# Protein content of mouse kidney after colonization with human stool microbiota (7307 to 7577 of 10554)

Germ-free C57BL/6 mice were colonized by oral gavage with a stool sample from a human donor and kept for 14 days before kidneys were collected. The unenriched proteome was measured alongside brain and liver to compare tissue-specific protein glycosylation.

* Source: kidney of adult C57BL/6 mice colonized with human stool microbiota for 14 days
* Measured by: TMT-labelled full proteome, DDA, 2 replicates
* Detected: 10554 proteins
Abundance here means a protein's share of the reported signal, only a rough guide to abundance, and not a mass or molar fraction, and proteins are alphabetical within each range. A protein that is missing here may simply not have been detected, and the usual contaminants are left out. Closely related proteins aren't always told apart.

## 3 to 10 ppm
* 2200002D01Rik
* Abca7
* Abhd17b
* Abi3
* Adgre5
* Adgrl4
* Ahr
* Akap6
* Alg10b
* Angptl3
* Ankh
* Anks6
* Apod
* Arb2a
* Arel1
* Arid4b
* Arsk
* Atp4a
* Atr
* Avil
* B3galt5
* B9d1
* Bax
* Bbs1
* Bcl11b
* Bcl2l2
* Bcl9l
* Bfar
* Birc2
* Bmerb1
* Brf1
* C1qtnf3
* C9orf72
* Ca15
* Ca7
* Cachd1
* Cdk2
* Cdk2ap1
* Cdk5r1
* Cep43
* Cgrrf1
* Chpf2
* Cldn5
* Clock
* Cmklr1
* Cmss1
* Cnst
* Crls1
* Crtc3
* Cry2
* Cst6
* Ctnna3
* Cuedc2
* Cul9
* Cwf19l2
* Cwh43
* Cyb5r4
* Cyp24a1
* Cyria
* Cyth3
* Dcc
* Dcun1d5
* Ddn
* Ddx31
* Ddx51
* Dennd11
* Dhx35
* Dnmt3a
* Doc2a
* Dph1
* Dph6
* Dsc2
* Dzip3
* Ecel1
* Efhd1
* Elp6
* Ess2
* Exoc3l4
* Fam193a
* Fam8a1
* Fbll1
* Fbxo44
* Fgf13
* Fibp
* Flrt3
* Flt1
* Foxp1
* Fras1
* Frem2
* Fuom
* Gabpb2
* Garre1
* Gatc
* Gimap5
* Gimap9
* Gpihbp1
* Gpx6
* Grcc10
* Grm8
* Gtf2a1
* Gtf2h2
* Hemk2
* Hnf1b
* Hps3
* Ifnar2
* Ighmbp2
* Ighv1-76
* Igkv5-39
* Igsf9b
* Imp3
* Itgb4
* Kctd17
* Kctd4
* Khnyn
* Kiaa2013
* Kmt2a
* Lamc3
* Lgalsl
* Limd2
* Lpin3
* Lrfn1
* Lrif1
* Lrig1
* Lrrc20
* Lrrc4
* Lurap1l
* Lyrm9
* Malt1
* Maneal
* Map3k11
* Map3k20
* Mau2
* Maz
* Mbtd1
* Mdga2
* Med9
* Mettl14
* Mettl2
* Mfsd4a
* Mfsd6
* Mgl2
* Mgmt
* Mier1
* Minpp1
* Mkrn1
* Mlh1
* Mmtag2
* Msl1
* Mthfd2
* Mustn1
* Myo1f
* Neto2
* Nfatc1
* Nkiras2
* Nlgn4l
* Nme6
* Nptx2
* Nrsn1
* Orai1
* Osgepl1
* Otud7a
* Ig kappa chain V-V region T1 (P01637)
* Pcolce
* Pde3a
* Pde8b
* Pdk4
* Phc2
* Phf10
* Pi4k2b
* Piga
* Pip4p2
* Plekha8
* Plekho1
* Poc5
* Pold2
* Pole3
* Polg
* Polr1b
* Polr2j
* Pomt2
* Prag1
* Pros1
* Prune2
* Pyurf
* Protein C1orf43 homolog (Q8R092)
* Uncharacterized protein C19orf44 homolog (Q922C1)
* Qtrt1
* R3hdm1
* Rad54l2
* Rap2a
* Rarres2
* Rbx1
* Rem2
* Rex1bd
* Rgs20
* Rgs7bp
* Rhbdf2
* Rhobtb2
* Rlbp1
* Rpap2
* Rpusd2
* Rwdd2b
* Scoc
* Sema4c
* Serpina7
* Sft2d3
* Sh2d5
* Sh3bp5l
* Siae
* Sipa1l2
* Slc24a3
* Slc25a33
* Slc2a4
* Slc35a1
* Slc39a9
* Slc6a3
* Slc7a2
* Slc9a8
* Smn1
* Smoc1
* Smyd3
* Snrpe
* Sox5
* Spata13
* Srek1ip1
* Srp19
* Ssh2
* Stap2
* Stard3nl
* Sult5a1
* Swi5
* Tamalin
* Tlr3
* Tmco3
* Tmem132e
* Tmem161b
* Tmem267
* Tmem53
* Tmprss6
* Tradd
* Traf2
* Trim16
* Tspyl4
* Ttc17
* Ttc9c
* Tubb1
* Tubgcp6
* Tulp4
* Txnl4a
* Ube2q2
* Ubr7
* Ulk2
* Usb1
* Usp11
* Usp30
* Usp38
* Utp3
* Uxt
* Vhl
* Vkorc1
* Vnn3
* Vsir
* Zbtb14
* Zc3h12c
* Zdhhc17
* Zdhhc20
* Zfp36l1
* Zmym3
* Znf143
* Znf385a
* Znf593